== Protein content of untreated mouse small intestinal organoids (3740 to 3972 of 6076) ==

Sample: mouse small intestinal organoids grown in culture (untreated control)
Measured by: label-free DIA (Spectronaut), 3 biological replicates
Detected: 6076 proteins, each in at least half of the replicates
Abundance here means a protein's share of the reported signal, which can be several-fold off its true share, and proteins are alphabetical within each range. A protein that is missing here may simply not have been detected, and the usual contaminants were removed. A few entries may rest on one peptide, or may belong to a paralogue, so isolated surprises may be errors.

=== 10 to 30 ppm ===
Aass [Q99K67]
Adap2 [Q8R2V5]
Adprs [Q8CG72]
Agpat3 [Q9D517]
Agpat5 [Q9D1E8]
Aifm2 [Q8BUE4]
Alcam [Q61490]
Alpg [P24823]
Anapc2 [Q8BZQ7]
Arfip2 [Q8K221]
Arg1 [Q61176]
Armc1 [Q9D7A8]
Asah2 [Q9JHE3]
Atg5 [Q99J83]
Aven [Q9D9K3]
Baz1a [O88379]
Bckdha [P50136]
Bpnt2 [Q80V26]
Brcc3 [P46737]
Brd2 [Q7JJ13]
Brk1 [Q91VR8]
Ca12 [Q8CI85]
Ccl6 [P27784]
Ccnt1 [Q9QWV9]
Ccz1 [Q8C1Y8]
Cd44 [P15379]
Cdc26 [Q99JP4]
Cdc34 [Q8CFI2]
Cdca8 [Q8BHX3]
Cdk5 [P49615]
Cdkn2aipnl [Q9D211]
Ceacam1 [P31809]
Chaf1a [Q9QWF0]
Champ1 [Q8K327]
Chga [P26339]
Chka [O54804]
Chmp6 [P0C0A3]
Chtf18 [Q8BIW9]
Ciao2b [Q9D187]
Ckm [P07310]
Cldn4 [O35054]
Cnpy4 [Q8BQ47]
Col12a1 [Q60847]
Col4a1 [P02463]
Commd5 [Q8R395]
Commd7 [Q8BG94]
Cops3 [O88543]
Coq3 [Q8BMS4]
Cp [Q61147]
Cttnbp2nl [Q99LJ0]
Ctu1 [Q99J10]
Cyp4f3 [Q99N16]
Dcxr [Q91X52]
Dda1 [Q9D9Z5]
Ddhd2 [Q80Y98]
Defa5 [P28312]
Degs1 [O09005]
Degs2 [Q8R2F2]
Dnaaf10 [Q8BGF3]
Dnajc1 [Q61712]
Dnase1 [P49183]
Dolpp1 [Q9JMF7]
Dpp7 [Q9ET22]
Dpp9 [Q8BVG4]
Dtd2 [Q8BHA3]
Elp5 [Q99L85]
Elp6 [Q8BK75]
Entpd7 [Q3TCT4]
Exoc5 [Q3TPX4]
Fadd [Q61160]
Fam114a2 [Q8VE88]
Fam3a [Q9D8T0]
Fam50a [Q9WV03]
Fblim1 [Q71FD7]
Fcf1 [Q9CTH6]
Frmd8 [Q3UFK8]
Frmpd1 [A2AKB4]
Fxyd3 [Q61835]
Gabarapl2 [P60521]
Gda [Q9R111]
Gemin8 [Q8BHE1]
Gimd1 [E9PW74]
Gla [P51569]
Gm2a [Q60648]
Gnpda1 [O88958]
Gosr2 [O35166]
Gpr89 [Q8BS95]
Gstp2 [P46425]
H3c1 [P68433]
Haspin [Q9Z0R0]
Hgfac [Q9R098]
Hgsnat [Q3UDW8]
Ints5 [Q8CHT3]
Itfg1 [Q99KW9]
Itga1 [Q3V3R4]
Kdm2a [P59997]
Kdm3b [Q6ZPY7]
Kpna1 [Q60960]
Lemd2 [Q6DVA0]
Lrrc57 [Q9D1G5]
Lrrfip1 [Q3UZ39]
Lsm14a [Q8K2F8]
Man2c1 [Q91W89]
Map2k4 [P47809]
Map3k20 [Q9ESL4]
Mau2 [Q9D2X5]
Mbd2 [Q9Z2E1]
Mbd3 [Q9Z2D8]
Mcm3ap [Q9WUU9]
Mcrip1 [Q3UGS4]
Mff [Q6PCP5]
Mgat5 [Q8R4G6]
Mindy1 [Q76LS9]
Mkln1 [O89050]
Mmgt1 [Q8K273]
Mocs3 [A2BDX3]
Morf4l1 [P60762]
Mpv17 [P19258]
Mrpl32 [Q9DCI9]
Mrpl52 [Q9D0Y8]
Mrps12 [O35680]
Naip1 [Q9QWK5]
Ncapd3 [Q6ZQK0]
Nhlrc2 [Q8BZW8]
Nr2c2ap [Q3TV70]
Nrbp1 [Q99J45]
Nudt12 [Q9DCN1]
Nudt3 [Q9JI46]
Nxt1 [Q9QZV9]
Ogfod1 [Q3U0K8]
Pam16 [Q9CQV1]
Papola [Q61183]
Parl [Q5XJY4]
Parn [Q8VDG3]
Paxbp1 [P58501]
Pdk2 [Q9JK42]
Pdk3 [Q922H2]
Pex1 [Q5BL07]
Pex10 [B1AUE5]
Pex11b [Q9Z210]
Pex3 [Q9QXY9]
Pfkm [P47857]
Pi4k2b [Q8CBQ5]
Pip4k2c [Q91XU3]
Plcd1 [Q8R3B1]
Plscr3 [Q9JIZ9]
Pogz [Q8BZH4]
Ppp1r2 [Q9DCL8]
Prkab2 [Q6PAM0]
Prorsd1 [Q9D820]
Ptdss2 [Q9Z1X2]
Ptk2 [P34152]
Ptpn1 [P35821]
Ptpn11 [P35235]
Pusl1 [A2ADA5]
Pxk [Q8BX57]
Uncharacterized protein C11orf98 homolog (Q9D937)
Rad18 [Q9QXK2]
Rbm26 [Q6NZN0]
Rbm34 [Q8C5L7]
Rdh10 [Q8VCH7]
Reep4 [Q8K072]
Rgs18 [Q99PG4]
Rhot2 [Q8JZN7]
Riox1 [Q9JJF3]
Rnf126 [Q91YL2]
Rnf213 [E9Q555]
Rngtt [O55236]
Rrp1 [P56183]
Rrp1b [Q91YK2]
Rrp7a [Q9D1C9]
Rrp8 [Q9DB85]
Scamp1 [Q8K021]
Scamp2 [Q9ERN0]
Scamp5 [Q9JKD3]
Sdf4 [Q61112]
Smad4 [P97471]
Smoc2 [Q8CD91]
Snx7 [Q9CY18]
Sorl1 [O88307]
Srbd1 [Q497V5]
Srp19 [Q9D7A6]
Srpk1 [O70551]
Ssu72 [Q9CY97]
Stk25 [Q9Z2W1]
Stn1 [Q8K2X3]
Strn4 [P58404]
Svip [Q3UZP4]
Swap70 [Q6A028]
Szrd1 [Q6NXN1]
Tango2 [P54797]
Tax1bp1 [Q3UKC1]
Tbc1d5 [Q80XQ2]
Tbc1d8b [A3KGB4]
Tbl1x [Q9QXE7]
Ten1 [Q9D7K2]
Tes [P47226]
Tigar [Q8BZA9]
Tmem135 [Q9CYV5]
Tmem45b [Q8VCZ2]
Toe1 [Q9D2E2]
Tomm7 [Q9D173]
Tp53rkb [Q99PW4]
Tprn [A2AI08]
Trim26 [Q99PN3]
Trip10 [Q8CJ53]
Trmt1l [A2RSY6]
Trrap [Q80YV3]
Tsen54 [Q8C2A2]
Tspan7 [Q62283]
Txlna [Q6PAM1]
Txndc15 [Q6P6J9]
Txnip [Q8BG60]
Ube2b [P63147]
Ube2s [Q921J4]
Ubp1 [Q811S7]
Unc45a [Q99KD5]
Uqcc2 [Q9CQY6]
Utp25 [Q8BTT6]
Vars2 [Q3U2A8]
Vcam1 [P29533]
Vps37b [Q8R0J7]
Vti1b [O88384]
Washc5 [Q8C2E7]
Wdr45b [Q9CR39]
Wdr55 [Q9CX97]
Wipi2 [Q80W47]
Wrnip1 [Q91XU0]
Ythdf2 [Q91YT7]
Zbtb7a [O88939]
Zdhhc2 [P59267]
Znf22 [Q9ERU3]
Znf703 [P0CL69]